DHRS7B (Dehydrogenase/reductase 7B) in Macaca fascicularis [A0A2K5UL93]

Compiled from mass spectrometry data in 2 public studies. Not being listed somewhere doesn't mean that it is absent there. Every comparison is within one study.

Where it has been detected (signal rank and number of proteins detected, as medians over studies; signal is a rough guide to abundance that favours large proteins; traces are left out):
- liver; no. 2500 of 4300 (1 study)
- spinal cord; no. 2900 of 5200 (1 study)
- cerebral cortex; no. 3200 of 5300 (1 study)